**sco2 Protein SCO2 homolog, mitochondrial, Danio rerio**

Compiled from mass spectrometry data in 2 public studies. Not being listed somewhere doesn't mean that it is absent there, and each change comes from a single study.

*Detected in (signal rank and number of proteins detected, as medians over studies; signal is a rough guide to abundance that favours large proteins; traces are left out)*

- ventricle  #2200 of 5000 (1 study)
- atrium  #2600 of 5300 (1 study)
- liver  #3300 of 5200 (1 study)